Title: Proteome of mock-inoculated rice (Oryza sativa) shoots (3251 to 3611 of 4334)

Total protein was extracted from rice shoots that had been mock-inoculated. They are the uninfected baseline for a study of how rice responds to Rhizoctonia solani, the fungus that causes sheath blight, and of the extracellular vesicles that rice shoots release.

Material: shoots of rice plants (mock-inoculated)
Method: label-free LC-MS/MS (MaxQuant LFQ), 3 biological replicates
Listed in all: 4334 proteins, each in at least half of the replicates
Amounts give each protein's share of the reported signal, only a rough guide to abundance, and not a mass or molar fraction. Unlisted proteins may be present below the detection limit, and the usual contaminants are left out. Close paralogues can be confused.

rank	symbol	protein_name	amount (ppm)
3251	Os01g0771900	beta-glucosidase	11
3252	V2	Guanylate kinase 2, chloroplastic/mitochondrial	11
3253	RPA3	Replication protein A 14 kDa subunit	10
3254	Os04g0165700	Cysteine synthase	10
3255	XCT	Protein XAP5 CIRCADIAN TIMEKEEPER	10
3256	Os01g0269100	Os01g0269100 protein	10
3257	CSLH1	Cellulose synthase-like protein H1	10
3258	Os09g0362500	Aminopeptidase M1-C	10
3259	IRL3	Plant intracellular Ras-group-related LRR protein 3	10
3260	Os08g0451000	Conserved oligomeric Golgi complex subunit 3	10
3261	LOC_Os11g43250	Leucine Rich Repeat family protein, expressed	10
3262	IRL5	Plant intracellular Ras-group-related LRR protein 5	10
3263	Os04g0682100	Os04g0682100 protein	10
3264	Os05g0577800	Os05g0577800 protein	10
3265	Os02g0131200	Os02g0131200 protein	10
3266	Os08g0503200	glycerophosphodiester phosphodiesterase	10
3267	Os01g0762400	Mitochondrial import inner membrane translocase subunit TIM50	10
3268	Os07g0694500	Os07g0694500 protein	10
3269	LOC_Os03g57320	Expressed protein	10
3270	Os02g0135600	Os02g0135600 protein	10
3271	Os02g0119400	Os02g0119400 protein	10
3272	LOC_Os10g34480	Cytochrome P450 family protein, expressed	10
3273	SPS2/SPS3	Solanesyl-diphosphate synthase 2, chloroplastic	10
3274	Os07g0663800	Os07g0663800 protein	10
3275	Os06g0128300	Os06g0128300 protein	10
3276	Os01g0109700	Os01g0109700 protein	10
3277	Os02g0602500	Os02g0602500 protein	10
3278	TPC1	Two pore calcium channel protein 1	10
3279	Os06g0138600	Os06g0138600 protein	10
3280	LOC_Os03g18020	Os03g0289400 protein	10
3281	P0482D04.4	Enoyl CoA hydratase-like protein	10
3282	LOC_Os11g34140	Expressed protein	10
3283	Os01g0580500	Os01g0580500 protein	10
3284	Os02g0734800	Os02g0734800 protein	10
3285	Os09g0470900	Os09g0470900 protein	10
3286	Os01g0172600	peroxidase	10
3287	HCF101	Fe-S cluster assembly factor HCF101, chloroplastic	10
3288	LOC_Os03g50080	peptidylprolyl isomerase	10
3289	SPPL4	Signal peptide peptidase-like 4	10
3290	Os03g0359100	Os03g0359100 protein	10
3291	LOC_Os03g27260	40S ribosomal protein S6	10
3292	Os05g0154800	U1 small nuclear ribonucleoprotein A	10
3293	Os01g0749400	alpha,alpha-trehalose-phosphate synthase (UDP-forming)	10
3294	Os11g0132700	Os11g0132700 protein	10
3295	Os07g0295800	Os07g0295800 protein	9.9
3296	Os04g0507500	Os04g0507500 protein	9.9
3297	ATG8B/ATG8A/ATG8C	Autophagy-related protein 8B	9.9
3298	Os01g0127300	Os01g0127300 protein	9.9
3299	Os03g0612600	Os03g0612600 protein	9.9
3300	Os11g0526200	Os11g0526200 protein	9.9
3301	LOC_Os03g19400	Expressed protein	9.8
3302	Os07g0539900	Os07g0539900 protein	9.8
3303	Os04g0106400	Os04g0106400 protein	9.8
3304	LOC_Os03g29170	Reticulon-like protein	9.8
3305	Os01g0321700	Protein transport protein SEC23	9.8
3306	Os04g0649900	Os04g0649900 protein	9.8
3307	Os01g0526100	Os01g0526100 protein	9.8
3308	Os01g0128200	Aspergillus nuclease S1	9.8
3309	Os06g0256200	Os06g0256200 protein	9.8
3310	Os08g0444100	Splicing factor subunit	9.8
3311	LOC_Os10g26050	methionine--tRNA ligase	9.7
3312	LOC_Os03g61670	Calreticulin	9.7
3313	Os01g0546800	Pectate lyase	9.7
3314	Os08g0102700	Os08g0102700 protein	9.7
3315	Os01g0581300	lycopene beta-cyclase	9.7
3316	Os01g0921200	Mannosyl-oligosaccharide glucosidase	9.7
3317	Os07g0501800	Os07g0501800 protein	9.7
3318	SCAMP3	Secretory carrier-associated membrane protein 3	9.7
3319	EFTS	Elongation factor Ts, mitochondrial	9.7
3320	Os05g0141000	Os05g0141000 protein	9.7
3321	Os03g0176700	Os03g0176700 protein	9.6
3322	Os02g0255700	Os02g0255700 protein	9.6
3323	Os02g0575500	Os02g0575500 protein	9.6
3324	Os06g0608800	Os06g0608800 protein	9.6
3325	Os05g0186300	Malic enzyme	9.6
3326	Os02g0653400	Os02g0653400 protein	9.6
3327	Os01g0607400	Os01g0607400 protein	9.6
3328	Os09g0267600	Os09g0267600 protein	9.6
3329	Os08g0502400	Os08g0502400 protein	9.6
3330	ABCB25	ABC transporter B family member 25	9.6
3331	Os11g0169800	Os11g0169800 protein	9.6
3332	Os07g0489800	Os07g0489800 protein	9.5
3333	Os04g0560400	Putative alpha-L-fucosidase 1	9.5
3334	Os04g0116600	Os04g0116600 protein	9.5
3335	Os08g0557500	peptidylprolyl isomerase	9.5
3336	Os10g0104700	Os10g0104700 protein	9.5
3337	Os09g0565450	Os09g0565450 protein	9.5
3338	PDIL5-3	Protein disulfide isomerase-like 5-3	9.5
3339	Os02g0636300/Os03g0219700	DEAD-box ATP-dependent RNA helicase 47A	9.4
3340	Os04g0541100	Os04g0541100 protein	9.4
3341	Os04g0502800	Os04g0502800 protein	9.4
3342	HATB	Probable histone acetyltransferase type B catalytic subunit	9.4
3343	Os01g0844800	Os01g0844800 protein	9.4
3344	Os07g0539300	Os07g0539300 protein	9.4
3345	Os08g0550500	Os08g0550500 protein	9.4
3346	Os02g0245000	Os02g0245000 protein	9.4
3347	LOC_Os12g17900	RING-type E3 ubiquitin transferase	9.3
3348	RFC4	Replication factor C subunit 4	9.3
3349	Os04g0645100	Os04g0645100 protein	9.3
3350	LOC_Os03g03280	Os03g0124200 protein	9.3
3351	HOS58/HOS59	Homeobox protein knotted-1-like 2	9.3
3352	LOC_Os12g43590	Pyridine nucleotide-disulfide oxidoreductase domain-containing protein 2	9.3
3353	Os02g0136933	Os02g0136933 protein	9.3
3354	P0784G04.10-1	Os01g0367400 protein	9.3
3355	Os01g0830100	NADH:ubiquinone reductase (non-electrogenic)	9.3
3356	Os08g0558200	Os08g0558200 protein	9.3
3357	LOC_Os12g08260	3-methyl-2-oxobutanoate dehydrogenase (2-methylpropanoyl-transferring)	9.3
3358	Os02g0208900	Os02g0208900 protein	9.2
3359	Os04g0639300	Os04g0639300 protein	9.2
3360	Os02g0490500	Glycosyltransferase	9.2
3361	Os02g0302200	nicotianamine aminotransferase	9.2
3362	Os08g0335000	RNA helicase	9.2
3363	Os03g0297800	Os03g0297800 protein	9.2
3364	MPK4/MPK3	Mitogen-activated protein kinase 4	9.2
3365	Os02g0831300	Os02g0831300 protein	9.2
3366	LOC_Os11g01420	Ribosome assembly factor mrt4	9.2
3367	Os07g0163500	valine--tRNA ligase	9.2
3368	Os09g0261300	Phosphoglycolate phosphatase	9.1
3369	Os01g0934000	Os01g0934000 protein	9.1
3370	Os04g0423600	Os04g0423600 protein	9.1
3371	LOC_Os11g41160	phosphoserine phosphatase	9.1
3372	Os05g0453700	Os05g0453700 protein	9.1
3373	Os08g0127600	Os08g0127600 protein	9.1
3374	LOC_Os03g27970	Pre-mRNA-processing factor 17	9.1
3375	Os08g0436000	Os08g0436000 protein	9.1
3376	Os02g0533300	Carbonic anhydrase	9.1
3377	D14L	Probable esterase D14L	9.1
3378	Os11g0244800	PHD finger protein ALFIN-LIKE 8	9
3379	Os01g0687500	Methionyl-tRNA formyltransferase, mitochondrial	9
3380	EXLA1	Expansin-like A1	9
3381	Os07g0468100	Glutathione S-transferase	9
3382	LOC_Os12g40830	pyridoxal kinase	8.9
3383	Os03g0387000	Os03g0387000 protein	8.9
3384	Os04g0544400	Os04g0544400 protein	8.9
3385	Os07g0463400	RING-type E3 ubiquitin transferase	8.9
3386	LOC_Os12g14080	Large ribosomal subunit protein mL54	8.9
3387	Os01g0723600	Ribose-phosphate pyrophosphokinase 3, chloroplastic	8.9
3388	APX5	Probable L-ascorbate peroxidase 5, chloroplastic	8.9
3389	Os02g0267000	signal peptidase I	8.9
3390	Os09g0462200	Os09g0462200 protein	8.9
3391	LOC_Os03g51160	Calcium load-activated calcium channel	8.9
3392	LOC_Os12g37060	Expressed protein	8.9
3393	Os03g0805600	Os03g0805600 protein	8.8
3394	Os02g0141300	Os02g0141300 protein	8.8
3395	Os03g0606200	Os03g0606200 protein	8.8
3396	Os04g0111200	sulfate adenylyltransferase	8.8
3397	BGLU26	Beta-glucosidase 26	8.8
3398	Os07g0639600	Os07g0639600 protein	8.7
3399	LOC_Os11g13880	Expressed protein	8.7
3400	Os12g0636200	Os12g0636200 protein	8.7
3401	Os04g0469500	Os04g0469500 protein	8.7
3402	Os02g0106966	Os02g0106966 protein	8.7
3403	Os09g0446200	Os09g0446200 protein	8.7
3404	P0587F01.11	Os05g0289400 protein	8.7
3405	Os01g0358300	Os01g0358300 protein	8.7
3406	Os09g0521500	Os09g0521500 protein	8.6
3407	Os01g0190000	Os01g0190000 protein	8.6
3408	CPK5	Calcium-dependent protein kinase 5	8.6
3409	Os01g0560200	Os01g0560200 protein	8.6
3410	PP2C13	Probable protein phosphatase 2C member 13, mitochondrial	8.6
3411	Os01g0652800	Os01g0652800 protein	8.6
3412	Os06g0150100	Os06g0150100 protein	8.6
3413	Os07g0508200	Os07g0508200 protein	8.6
3414	Os09g0520800	alpha-L-fucosidase	8.6
3415	Os01g0304000	60S ribosomal protein L29	8.6
3416	Os02g0802400	Os02g0802400 protein	8.6
3417	LOC_Os03g47800	Os03g0681900 protein	8.5
3418	Os04g0102600	Os04g0102600 protein	8.5
3419	LOC_Os12g41190	Os12g0604800 protein	8.5
3420	prx126	Peroxidase	8.5
3421	CBL3/CBL2	Calcineurin B-like protein 3	8.5
3422	Os07g0476500	Peptidyl-prolyl cis-trans isomerase	8.5
3423	Os01g0101600	Os01g0101600 protein	8.5
3424	Os01g0641000	non-specific serine/threonine protein kinase	8.5
3425	SUS3	Sucrose synthase 3	8.5
3426	Os04g0212200	Os04g0212200 protein	8.5
3427	Os03g0737800	Vacuolar protein sorting-associated protein 51 homolog	8.5
3428	LOC_Os10g27230	poly(A)-specific ribonuclease	8.5
3429	Os01g0929100	Os01g0929100 protein	8.4
3430	LOC_Os03g01970	Os03g0110400 protein	8.4
3431	Os09g0453500	Os09g0453500 protein	8.4
3432	EXPA10	Expansin-A10	8.4
3433	LOC_Os03g23900	Expressed protein	8.4
3434	Os06g0614300	TBCC domain-containing protein 1	8.4
3435	Os07g0603900	Os07g0603900 protein	8.4
3436	Os07g0641700	Protein groES	8.4
3437	Os06g0664300	Os06g0664300 protein	8.4
3438	Os07g0419200	Os07g0419200 protein	8.4
3439	Os02g0247200	T-complex protein 1 subunit gamma	8.3
3440	Os05g0135500	Peroxidase	8.3
3441	LOC_Os03g17490	Expressed protein	8.3
3442	Os07g0295000	Os07g0295000 protein	8.3
3443	Os05g0268500	Carboxypeptidase	8.3
3444	prx137	Peroxidase	8.3
3445	Os02g0539600	Os02g0539600 protein	8.3
3446	Os01g0916800	THO complex subunit 2	8.2
3447	Os01g0937300	Os01g0937300 protein	8.2
3448	LOC_Os10g36350	MSP domain containing protein, expressed	8.2
3449	Os01g0229200	Os01g0229200 protein	8.2
3450	Os03g0308500	DEAD-box ATP-dependent RNA helicase 24	8.2
3451	Os08g0500300	Probable protein phosphatase 2C 66	8.2
3452	Os07g0178900	RuvB-like helicase	8.2
3453	Os03g0311300	Os03g0311300 protein	8.2
3454	LOC_Os03g17930	Alpha-taxilin, putative, expressed	8.2
3455	Os09g0397700	Os09g0397700 protein	8.2
3456	GPA1	Guanine nucleotide-binding protein alpha-1 subunit	8.2
3457	Os08g0187800	Os08g0187800 protein	8.2
3458	Os07g0249600	Os07g0249600 protein	8.2
3459	Os02g0827300	Os02g0827300 protein	8.2
3460	Os06g0696400	Xyloglucan endotransglucosylase/hydrolase	8.2
3461	Os01g0901900	Os01g0901900 protein	8.1
3462	Os03g0610800	Serpin-ZXB	8.1
3463	Os04g0276600	OSJNBa0009K15.9 protein	8.1
3464	Os03g0857500	Os03g0857500 protein	8.1
3465	Os01g0151500	Os01g0151500 protein	8.1
3466	Os08g0155400	Os08g0155400 protein	8.1
3467	VDAC4	Mitochondrial outer membrane protein porin 4	8.1
3468	Os11g0577800	Os11g0577800 protein	8.1
3469	Os09g0407700	Os09g0407700 protein	8.1
3470	Os07g0632600	Os07g0632600 protein	8
3471	Os04g0670800	UBX domain-containing protein	8
3472	Os02g0164800	Ubiquitin thioesterase OTU	8
3473	Os08g0152600	Os08g0152600 protein	8
3474	Os04g0464500	Os04g0464500 protein	8
3475	IPK1	Inositol-pentakisphosphate 2-kinase IPK1	8
3476	Os03g0824100	Os03g0824100 protein	8
3477	Os01g0133500	Os01g0133500 protein	8
3478	LOC_Os12g43520	CbbY protein, putative, expressed	8
3479	Os06g0682700	Os06g0682700 protein	8
3480	Os05g0443800	Os05g0443800 protein	7.9
3481	Os02g0194200/Os06g0618100	Zinc finger CCCH domain-containing protein 14	7.9
3482	LOC_Os03g51240	glucan endo-1,3-beta-D-glucosidase	7.9
3483	OSK1	Serine/threonine protein kinase OSK1	7.9
3484	Os03g0314500	Os03g0314500 protein	7.9
3485	SKP20	SKP1-like protein 20	7.9
3486	Os02g0478900	Os02g0478900 protein	7.9
3487	IRX14	Probable beta-1,4-xylosyltransferase IRX14	7.9
3488	Os05g0563100	Os05g0563100 protein	7.9
3489	Os07g0647400	Os07g0647400 protein	7.8
3490	LOC_Os10g35220	KH domain containing protein, expressed	7.8
3491	Os05g0529400	Os05g0529400 protein	7.8
3492	GPA3	Protein GLUTELIN PRECURSOR ACCUMULATION 3	7.8
3493	Os05g0412800	glutathione transferase	7.8
3494	LOC_Os12g06520	BZIP transcriptional activator RSG, putative, expressed	7.8
3495	Os02g0167100	Os02g0167100 protein	7.8
3496	Os02g0491400	peptidylprolyl isomerase	7.7
3497	Os04g0167800	Os04g0167800 protein	7.7
3498	nad1	NADH-ubiquinone oxidoreductase chain 1	7.7
3499	LOC_Os03g63090	Actin-related protein 2/3 complex subunit 4	7.7
3500	Os04g0525900	Os04g0525900 protein	7.7
3501	Os09g0123100	Os09g0123100 protein	7.7
3502	Os02g0789600	Os02g0789600 protein	7.7
3503	Os01g0254900	Os01g0254900 protein	7.7
3504	Os05g0361000	Os05g0361000 protein	7.7
3505	Os01g0934100	Os01g0934100 protein	7.7
3506	LOC_Os03g62490	Prohibitin	7.7
3507	Os07g0561500	Os07g0561500 protein	7.7
3508	Os06g0680700	Os06g0680700 protein	7.6
3509	ABCG42	ABC transporter G family member 42	7.6
3510	Os04g0444200	Os04g0444200 protein	7.6
3511	LOC_Os03g38230	Membrane-associated zinc metalloprotease family protein, expressed	7.6
3512	Os02g0505400	Exocyst subunit Exo70 family protein	7.6
3513	Os06g0560400	Os06g0560400 protein	7.6
3514	Os06g0664100	Os06g0664100 protein	7.6
3515	Os01g0851000	Os01g0851000 protein	7.6
3516	Os01g0875500	Beta-galactosidase 3	7.5
3517	Os05g0105300	Os05g0105300 protein	7.5
3518	Os04g0599400	Phospholipid scramblase	7.5
3519	Os05g0395300	Os05g0395300 protein	7.5
3520	Os10g0530500	Os10g0530500 protein	7.5
3521	HAL3	Phosphopantothenoylcysteine decarboxylase	7.5
3522	LOC_Os12g38490	GRAS family transcription factor containing protein, expressed	7.5
3523	Os01g0966300	Os01g0966300 protein	7.5
3524	Os05g0235800	DNA replication licensing factor MCM6	7.5
3525	Os05g0567300	GTPase ERA-like, chloroplastic	7.4
3526	Os11g0284900	Glutathione peroxidase	7.4
3527	LOC_Os03g62850	4-coumarate--CoA ligase	7.4
3528	LOC_Os03g05812	Expressed protein	7.4
3529	Os11g0507200	Os11g0507200 protein	7.4
3530	Os04g0601400	Os04g0601400 protein	7.4
3531	Os04g0496800	Mitochondrial proton/calcium exchanger protein	7.4
3532	Os02g0281000	protein-serine/threonine phosphatase	7.4
3533	LOC_Os11g33270	Xyloglucan endotransglucosylase/hydrolase	7.4
3534	Os01g0941800	Os01g0941800 protein	7.4
3535	Os04g0382700	Vacuolar protein sorting-associated protein 11 homolog	7.4
3536	Os04g0539800	Os04g0539800 protein	7.4
3537	Os03g0140500	Os03g0140500 protein	7.4
3538	CBL1	Calcineurin B-like protein 1	7.4
3539	LOC_Os12g44020	Purple acid phosphatase	7.3
3540	LOC_Os12g06100	Os12g0157200 protein	7.3
3541	abp	Auxin-binding protein	7.3
3542	Os04g0652900	peptidyl-tRNA hydrolase	7.3
3543	Os08g0300200	Os08g0300200 protein	7.3
3544	Os02g0725600	tRNA (guanine(9)-N(1))-methyltransferase	7.3
3545	Os10g0447900	Os10g0447900 protein	7.3
3546	rps18	Small ribosomal subunit protein bS18c	7.3
3547	CHR719	Probable ATP-dependent DNA helicase CHR719	7.3
3548	Os09g0533600	non-specific serine/threonine protein kinase	7.3
3549	Os06g0275900	Os06g0275900 protein	7.3
3550	LOC_Os12g21798	Small ribosomal subunit protein eS1	7.3
3551	Os01g0349400	Serine/threonine-protein phosphatase	7.3
3552	Os02g0670400	Os02g0670400 protein	7.3
3553	LOC_Os03g19270	Os03g0305400 protein	7.3
3554	Os05g0449600	Os05g0449600 protein	7.3
3555	Os01g0140100	Os01g0140100 protein	7.2
3556	LOC_Os10g10990	Transcription initiation factor IIF subunit alpha	7.2
3557	Os05g0535700	Os05g0535700 protein	7.2
3558	Os03g0786900	Os03g0786900 protein	7.2
3559	LOC_Os10g37110	Os10g0515200 protein	7.2
3560	Os05g0345175	Os05g0345175 protein	7.2
3561	Os03g0356638	Os03g0356638 protein	7.2
3562	Os07g0207400	Small ribosomal subunit protein uS5	7.2
3563	Os05g0362500	Os05g0362500 protein	7.2
3564	Os01g0936800	Os01g0936800 protein	7.2
3565	Os05g0392700	Os05g0392700 protein	7.2
3566	LOC_Os03g22690	Nuclear pore protein	7.2
3567	Os11g0610900	Os11g0610900 protein	7.2
3568	Os07g0176500	non-specific serine/threonine protein kinase	7.1
3569	Os02g0668400	Os02g0668400 protein	7.1
3570	LOC_Os12g19040	Expressed protein	7.1
3571	Os03g0129900	NADH dehydrogenase [ubiquinone] 1 beta subcomplex subunit 7	7.1
3572	Os06g0297700	Os06g0297700 protein	7.1
3573	HOS66	Homeobox protein knotted-1-like 3	7.1
3574	GSTF1	Probable glutathione S-transferase GSTF1	7.1
3575	OSJNBa0032E21.09	Heavy metal-associated domain containing protein, expressed	7.1
3576	Os04g0106000	Os04g0106000 protein	7.1
3577	LOC_Os10g42940	ADP-ribosylation factor	7.1
3578	Os03g0211500	Os03g0211500 protein	7
3579	NOL	Chlorophyll(ide) b reductase NOL, chloroplastic	7
3580	PEX11-5	Peroxisomal membrane protein 11-5	7
3581	LOC_Os03g47790	Serine/threonine protein phosphatase 2A regulatory subunit	7
3582	Os12g0112200	Os12g0112200 protein	7
3583	Os06g0671800	Os06g0671800 protein	7
3584	HRD3	ERAD-associated E3 ubiquitin-protein ligase component HRD3	7
3585	Os05g0107600	Os05g0107600 protein	7
3586	Os05g0117600	E3 UFM1-protein ligase 1 homolog	7
3587	Os07g0158200	Os07g0158200 protein	7
3588	Os01g0355600	Os01g0355600 protein	7
3589	LOC_Os11g44810	Auxin-repressed protein-like protein ARP1, putative, expressed	7
3590	Os01g0626100	Os01g0626100 protein	6.9
3591	Os09g0462700	Os09g0462700 protein	6.9
3592	Os02g0832400	1,3-beta-glucan synthase	6.9
3593	UMPS2	Uridine 5'-monophosphate synthase	6.9
3594	Os01g0931100	Os01g0931100 protein	6.9
3595	Os05g0512400	Os05g0512400 protein	6.9
3596	LOC_Os10g01134	Os10g0101200 protein	6.9
3597	Os02g0462900	Os02g0462900 protein	6.9
3598	MTP3	Metal tolerance protein 3	6.9
3599	Os10g0394200	Os10g0394200 protein	6.9
3600	Os08g0422000	Os08g0422000 protein	6.9
3601	P0034C09.1-2	non-specific serine/threonine protein kinase	6.9
3602	Os02g0720200	Os02g0720200 protein	6.9
3603	Os06g0183800	Os06g0183800 protein	6.8
3604	Os01g0835500	Os01g0835500 protein	6.8
3605	Os08g0517200	P-type Ca(2+) transporter	6.8
3606	Os02g0178400	Protein transport protein Sec61 subunit gamma	6.8
3607	PYRC	Dihydroorotase, mitochondrial	6.8
3608	Os04g0252200	Probable cleavage and polyadenylation specificity factor subunit 1	6.8
3609	WSS1	Receptor protein kinase WSS1	6.8
3610	Os10g0113000	Probable NAD(P)H-dependent oxidoreductase 1	6.8
3611	Os01g0667600	Os01g0667600 protein	6.8